hmp (Flavohemoprotein) in Pseudomonas putida [Q88PP0]

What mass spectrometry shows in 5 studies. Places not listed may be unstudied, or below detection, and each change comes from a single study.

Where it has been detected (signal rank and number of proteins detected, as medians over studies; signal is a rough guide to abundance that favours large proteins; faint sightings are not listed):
cultured cells [rank 1300 of 2000 (4 studies, 940 to 1600)]

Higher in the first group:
Pseudomonas putida KT2440 strain HGL0496 cultured in M9 glucose medium; isoprenol vs no isoprenol: 1.9× (n=3)

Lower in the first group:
Pseudomonas putida KT2440 wild-type strain cultures; acetate vs glucose as carbon source: quantified only in WT glucose (n=3)
Pseudomonas putida KT2440 wild-type strain cultures; glucose with acetate vs glucose alone: 3.1× (n=3)
Pseudomonas putida KT2440 engineered strain 2595; 24 h vs 8 h in tubes: quantified only in tube 8 h (n=3)
Pseudomonas putida KT2440 engineered strain 2595; 48 h vs 8 h in tubes: quantified only in tube 8 h (n=3)